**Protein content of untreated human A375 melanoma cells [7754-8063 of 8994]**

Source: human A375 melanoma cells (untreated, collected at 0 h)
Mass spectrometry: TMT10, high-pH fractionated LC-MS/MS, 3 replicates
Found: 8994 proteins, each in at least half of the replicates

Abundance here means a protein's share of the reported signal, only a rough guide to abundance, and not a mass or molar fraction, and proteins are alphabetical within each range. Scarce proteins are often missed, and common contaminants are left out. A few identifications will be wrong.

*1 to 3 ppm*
ACTMAP Actin maturation protease
ADAM23 Disintegrin and metalloproteinase domain-containing protein 23
ADAT2 tRNA-specific adenosine deaminase 2
ADGRA3 Adhesion G protein-coupled receptor A3
AGTPBP1 Cytosolic carboxypeptidase 1
ALG12 Dol-P-Man:Man(7)GlcNAc(2)-PP-Dol alpha-1,6-mannosyltransferase
ALKBH7 Alpha-ketoglutarate-dependent dioxygenase alkB homolog 7, mitochondrial
ANGEL1 Protein angel homolog 1
ANKRD26 Ankyrin repeat domain-containing protein 26
AP5S1 AP-5 complex subunit sigma-1
APBA3 Amyloid-beta A4 precursor protein-binding family A member 3
APOD Apolipoprotein D
ARFGEF3 Brefeldin A-inhibited guanine nucleotide-exchange protein 3
ARHGAP31 Rho GTPase-activating protein 31
ARHGAP39 Rho GTPase-activating protein 39
ARHGEF26 Rho guanine nucleotide exchange factor 26
ARL6IP6 ADP-ribosylation factor-like protein 6-interacting protein 6
ARNT2 Aryl hydrocarbon receptor nuclear translocator 2
ARRDC1 Arrestin domain-containing protein 1
ARVCF Splicing regulator ARVCF
ATXN7L3 Ataxin-7-like protein 3
B3GALNT2 UDP-GalNAc:beta-1,3-N-acetylgalactosaminyltransferase 2
B3GNT2 N-acetyllactosaminide beta-1,3-N-acetylglucosaminyltransferase 2
BBS1 BBSome complex member BBS1
BBS4 BBSome complex member BBS4
BBS9 Protein PTHB1
BCL3 B-cell lymphoma 3 protein
BDP1 Transcription factor TFIIIB component B'' homolog
C1orf226 Uncharacterized protein C1orf226
C1orf43 Protein C1orf43
C3 Complement C3
C5orf34 Uncharacterized protein C5orf34
CACFD1 Calcium channel flower homolog
CACHD1 VWFA and cache domain-containing protein 1
CALHM2 Calcium homeostasis modulator protein 2
CCDC102B Coiled-coil domain-containing protein 102B
CCDC106 Coiled-coil domain-containing protein 106
CCDC18 Coiled-coil domain-containing protein 18
CCDC28A Coiled-coil domain-containing protein 28A
CCDC32 Coiled-coil domain-containing protein 32
CCM2 Cerebral cavernous malformations 2 protein
CCSER2 Serine-rich coiled-coil domain-containing protein 2
CD82 CD82 antigen
CD99L2 CD99 antigen-like protein 2
CDKN1B Cyclin-dependent kinase inhibitor 1B
CENPO Centromere protein O
CERCAM Inactive glycosyltransferase 25 family member 3
CLCN2 Chloride channel protein 2
CLCN5 H(+)/Cl(-) exchange transporter 5
CLDN7 Claudin-7
CLIP4 CAP-Gly domain-containing linker protein 4
CNEP1R1 Nuclear envelope phosphatase-regulatory subunit 1
COL13A1 Collagen alpha-1(XIII) chain
COQ10B/COQ10A Coenzyme Q-binding protein COQ10 homolog B, mitochondrial
COX11 Cytochrome c oxidase assembly protein COX11, mitochondrial
COX18 Cytochrome c oxidase assembly protein COX18, mitochondrial
COX6A1 Cytochrome c oxidase subunit 6A1, mitochondrial
CRTC3 CREB-regulated transcription coactivator 3
CSNK1G1 Casein kinase I isoform gamma-1
CST6 Cystatin-M
CTNNBIP1 Beta-catenin-interacting protein 1
CXXC5 CXXC-type zinc finger protein 5
CYB561 Transmembrane ascorbate-dependent reductase CYB561
DALRD3 DALR anticodon-binding domain-containing protein 3
DEAF1 Deformed epidermal autoregulatory factor 1 homolog
DGKH Diacylglycerol kinase eta
DIRAS1 GTP-binding protein Di-Ras1
DNAJC12 DnaJ homolog subfamily C member 12
DNAJC24 DnaJ homolog subfamily C member 24
DNAJC30 DnaJ homolog subfamily C member 30, mitochondrial
DUS4L tRNA-dihydrouridine(20a/20b) synthase [NAD(P)+]-like
EDEM1 ER degradation-enhancing alpha-mannosidase-like protein 1
EEF2KMT Protein-lysine N-methyltransferase EEF2KMT
EEIG2 EEIG family member 2
EFCAB14 EF-hand calcium-binding domain-containing protein 14
ELAC1 Zinc phosphodiesterase ELAC protein 1
ELFN2 Protein phosphatase 1 regulatory subunit 29
ENKD1 Enkurin domain-containing protein 1
ENTPD4 Ectonucleoside triphosphate diphosphohydrolase 4
ENTPD5 Nucleoside diphosphate phosphatase ENTPD5
ENTPD6 Ectonucleoside triphosphate diphosphohydrolase 6
ERG28 Ergosterol biosynthetic protein 28 homolog
F2R Proteinase-activated receptor 1
F8A1 40-kDa huntingtin-associated protein
FAM185A Protein FAM185A
FAM83F Protein FAM83F
FAN1 Fanconi-associated nuclease 1
FBXL2 F-box/LRR-repeat protein 2
FBXW4 F-box/WD repeat-containing protein 4
FBXW8 F-box/WD repeat-containing protein 8
FDX2 Ferredoxin-2, mitochondrial
FGD6 FYVE, RhoGEF and PH domain-containing protein 6
FITM2 Acyl-coenzyme A diphosphatase FITM2
FIZ1 Flt3-interacting zinc finger protein 1
FRMD4B FERM domain-containing protein 4B
GABARAPL1 Gamma-aminobutyric acid receptor-associated protein-like 1
GAS2L3 GAS2-like protein 3
GDPGP1 GDP-D-glucose phosphorylase 1
GLUD2 Glutamate dehydrogenase 2, mitochondrial
GNB5 Guanine nucleotide-binding protein subunit beta-5
GNPTAB N-acetylglucosamine-1-phosphotransferase subunits alpha/beta
GPD1 Glycerol-3-phosphate dehydrogenase [NAD(+)], cytoplasmic
GPNMB Transmembrane glycoprotein NMB
GRK5 G protein-coupled receptor kinase 5
GTF2IRD1 General transcription factor II-I repeat domain-containing protein 1
HECA Headcase protein homolog
HIGD1A HIG1 domain family member 1A, mitochondrial
HSD17B8 (3R)-3-hydroxyacyl-CoA dehydrogenase
IDUA Alpha-L-iduronidase
IGFBP7 Insulin-like growth factor-binding protein 7
IL17RA Interleukin-17 receptor A
INAVA Innate immunity activator protein
INO80E INO80 complex subunit E
JADE1 Protein Jade-1
KATNBL1 KATNB1-like protein 1
KCTD12 BTB/POZ domain-containing protein KCTD12
KCTD14 BTB/POZ domain-containing protein KCTD14
KCTD18 BTB/POZ domain-containing protein KCTD18
KIAA1586 E3 SUMO-protein ligase KIAA1586
KIF3C Kinesin-like protein KIF3C
KLF3 Krueppel-like factor 3
KLHL18 Kelch-like protein 18
KLHL22 Kelch-like protein 22
KRAS GTPase KRas
LEPROTL1 Leptin receptor overlapping transcript-like 1
LHFPL2 LHFPL tetraspan subfamily member 2 protein
LIMD2 LIM domain-containing protein 2
LMBRD2 G-protein coupled receptor-associated protein LMBRD2
LRIG3 Leucine-rich repeats and immunoglobulin-like domains protein 3
LRP11 Low-density lipoprotein receptor-related protein 11
LRR1 Leucine-rich repeat protein 1
LYZ Lysozyme C
MAGEA12 Melanoma-associated antigen 12
MALSU1 Mitochondrial assembly of ribosomal large subunit protein 1
MAN2A2 Alpha-mannosidase 2x
MAP3K5 Mitogen-activated protein kinase kinase kinase 5
MAPK12 Mitogen-activated protein kinase 12
MARCHF7 E3 ubiquitin-protein ligase MARCHF7
MAST3 Microtubule-associated serine/threonine-protein kinase 3
MCL1 Induced myeloid leukemia cell differentiation protein Mcl-1
MCRIP2 MAPK regulated corepressor interacting protein 2
MEOX1 Homeobox protein MOX-1
METTL21A Protein N-lysine methyltransferase METTL21A
METTL6 tRNA N(3)-cytidine methyltransferase METTL6
MFSD1 Lysosomal dipeptide transporter MFSD1
MFSD12 Major facilitator superfamily domain-containing protein 12
MINDY1 Ubiquitin carboxyl-terminal hydrolase MINDY-1
MKS1 Tectonic-like complex member MKS1
MLLT6 Protein AF-17
MMACHC Cyanocobalamin reductase / alkylcobalamin dealkylase
MNT Max-binding protein MNT
MOXD1 DBH-like monooxygenase protein 1
MRPL42 Large ribosomal subunit protein mL42
MSMO1 Methylsterol monooxygenase 1
MSX1 Homeobox protein MSX-1
MT-ND1 NADH-ubiquinone oxidoreductase chain 1
MYO9A Unconventional myosin-IXa
MZT1 Mitotic-spindle organizing protein 1
NCALD Neurocalcin-delta
NEO1 Neogenin
NFIL3 Nuclear factor interleukin-3-regulated protein
NFYA Nuclear transcription factor Y subunit alpha
NIPA2 Magnesium transporter NIPA2
NOMO1 BOS complex subunit NOMO1
NPAS2 Neuronal PAS domain-containing protein 2
NR1H2 Oxysterols receptor LXR-beta
NR2C1 Nuclear receptor subfamily 2 group C member 1
ONECUT3/ONECUT1/ONECUT2 One cut domain family member 3
ORMDL3 ORM1-like protein 3
OSBP2 Oxysterol-binding protein 2
OSBPL7 Oxysterol-binding protein-related protein 7
OSER1 Oxidative stress-responsive serine-rich protein 1
PALM Paralemmin-1
PALM3 Paralemmin-3
PARD6G Partitioning defective 6 homolog gamma
PARP16 Protein mono-ADP-ribosyltransferase PARP16
PCGF1 Polycomb group RING finger protein 1
PEX26 Peroxisome assembly protein 26
PHETA1 Sesquipedalian-1
PHLDB3 Pleckstrin homology-like domain family B member 3
PIGX GPI alpha-1,4-mannosyltransferase I, stabilizing subunit
PITPNM2 Membrane-associated phosphatidylinositol transfer protein 2
PLA2G4B/JMJD7 Cytosolic phospholipase A2 beta
PLAU Urokinase-type plasminogen activator
PLCL2 Inactive phospholipase C-like protein 2
PLEKHA2 Pleckstrin homology domain-containing family A member 2
PLEKHA3 Pleckstrin homology domain-containing family A member 3
PLPP6 Polyisoprenoid diphosphate/phosphate phosphohydrolase PLPP6
POLL DNA polymerase lambda
PRKAA2 5'-AMP-activated protein kinase catalytic subunit alpha-2
PRKCQ Protein kinase C theta type
PRKD1 Serine/threonine-protein kinase D1
PROCR Endothelial protein C receptor
PRR5-ARHGAP8 PRR5-ARHGAP8 readthrough
PTPRE Receptor-type tyrosine-protein phosphatase epsilon
PTRH1 Peptidyl-tRNA hydrolase
RAB17 Ras-related protein Rab-17
RAB30 Ras-related protein Rab-30
RAB36 Ras-related protein Rab-36
RAB7B Ras-related protein Rab-7b
RAP1GAP Rap1 GTPase-activating protein 1
RAPGEF1 Rap guanine nucleotide exchange factor 1
RASSF3 Ras association domain-containing protein 3
RASSF7 Ras association domain-containing protein 7
RBKS Ribokinase
RBMS3 RNA-binding motif, single-stranded-interacting protein 3
RCAN1 Calcipressin-1
REEP3 Receptor expression-enhancing protein 3
REPIN1 DNA-binding protein REPIN1
REV1 DNA repair protein REV1
REV3L DNA polymerase zeta catalytic subunit
RFX3 Transcription factor RFX3
RFX7 DNA-binding protein RFX7
RGN Regucalcin
RGS19 Regulator of G-protein signaling 19
RHBDD2 Rhomboid domain-containing protein 2
RNF146 E3 ubiquitin-protein ligase RNF146
RNF41 E3 ubiquitin-protein ligase NRDP1
RNFT1 E3 ubiquitin-protein ligase RNFT1
RWDD2B RWD domain-containing protein 2B
SAGE1 Sarcoma antigen 1
SELENOI Ethanolaminephosphotransferase 1
SEMA4B Semaphorin-4B
SEMA4D Semaphorin-4D
SENP2 Sentrin-specific protease 2
SERTAD4 SERTA domain-containing protein 4
SETD6 N-lysine methyltransferase SETD6
SFT2D3 Vesicle transport protein SFT2C
SGCB Beta-sarcoglycan
SGPP1 Sphingosine-1-phosphate phosphatase 1
SIDT2 SID1 transmembrane family member 2
SIRT7 NAD-dependent protein deacetylase sirtuin-7
SIX5 Homeobox protein SIX5
SLC25A17 Peroxisomal membrane protein PMP34
SLC27A6 Long-chain fatty acid transport protein 6
SLC6A8 Sodium- and chloride-dependent creatine transporter 1
SLC7A2 Cationic amino acid transporter 2
SLCO3A1 Solute carrier organic anion transporter family member 3A1
SLIT2 Slit homolog 2 protein
SLX4 Structure-specific endonuclease subunit SLX4
SMARCD3 SWI/SNF-related matrix-associated actin-dependent regulator of chromatin subfamily D member 3
SMPDL3A Cyclic GMP-AMP phosphodiesterase SMPDL3A
SNAI1 Zinc finger protein SNAI1
SPRED2 Sprouty-related, EVH1 domain-containing protein 2
SPRYD3 SPRY domain-containing protein 3
SRCIN1 SRC kinase signaling inhibitor 1
SRF Serum response factor
SS18L1 Calcium-responsive transactivator
STAP2 Signal-transducing adaptor protein 2
STK16 Serine/threonine-protein kinase 16
STK33 Serine/threonine-protein kinase 33
STX1A Syntaxin-1A
STYX Serine/threonine/tyrosine-interacting protein
SUPT3H Transcription initiation protein SPT3 homolog
SZT2 KICSTOR complex protein SZT2
TAF13 Transcription initiation factor TFIID subunit 13
TANGO2 Transport and Golgi organization protein 2 homolog
TATDN2 3'-5' RNA nuclease TATDN2
TATDN3 Deoxyribonuclease TATDN3
TBC1D22B TBC1 domain family member 22B
TBCCD1 TBCC domain-containing protein 1
TBX2 T-box transcription factor TBX2
TECPR1 Tectonin beta-propeller repeat-containing protein 1
TENT4A Terminal nucleotidyltransferase 4A
TET2 Methylcytosine dioxygenase TET2
TGFA Protransforming growth factor alpha
TGFBR1 TGF-beta receptor type-1
THEMIS2 Protein THEMIS2
TIMM8B Mitochondrial import inner membrane translocase subunit Tim8 B
TK2 Thymidine kinase 2, mitochondrial
TMEM120A Transmembrane protein 120A
TMEM131L Transmembrane protein 131-like
TMEM147 BOS complex subunit TMEM147
TMEM168 Transmembrane protein 168
TMEM50A Transmembrane protein 50A
TOP1MT DNA topoisomerase I, mitochondrial
TOR2A Torsin-2A
TP53 Cellular tumor antigen p53
TP73 Tumor protein p73
TRAF3IP2 E3 ubiquitin ligase TRAF3IP2
TRAIP E3 ubiquitin-protein ligase TRAIP
TRMT44 Probable tRNA (uracil-O(2)-)-methyltransferase
TSEN15 tRNA-splicing endonuclease subunit Sen15
TSKU Tsukushi
TSPYL4 Testis-specific Y-encoded-like protein 4
TSR2 Pre-rRNA-processing protein TSR2 homolog
TXNDC11 Thioredoxin domain-containing protein 11
UBE2J2 Ubiquitin-conjugating enzyme E2 J2
UBTD1 Ubiquitin domain-containing protein 1
USP43 Ubiquitin carboxyl-terminal hydrolase 43
VAMP4 Vesicle-associated membrane protein 4
VLDLR Very low-density lipoprotein receptor
VPS54 Vacuolar protein sorting-associated protein 54
ZBTB9 Zinc finger and BTB domain-containing protein 9
ZFP1 Zinc finger protein 1 homolog
ZNF16 Zinc finger protein 16
ZNF275 Zinc finger protein 275
ZNF286A/ZNF286B Zinc finger protein 286A
ZNF317 Zinc finger protein 317
ZNF35 Zinc finger protein 35
ZNF503 Zinc finger protein 503
ZNF561 Zinc finger protein 561
ZNF611/ZNF578 Zinc finger protein 611
ZNF670 Zinc finger protein 670
ZNF672 Zinc finger protein 672
ZNF888/ZNF701 Zinc finger protein 888
ZNF92 Zinc finger protein 92
ZRANB3 DNA annealing helicase and endonuclease ZRANB3
ZSCAN26 Zinc finger and SCAN domain-containing protein 26
ZSCAN5A Zinc finger and SCAN domain-containing protein 5A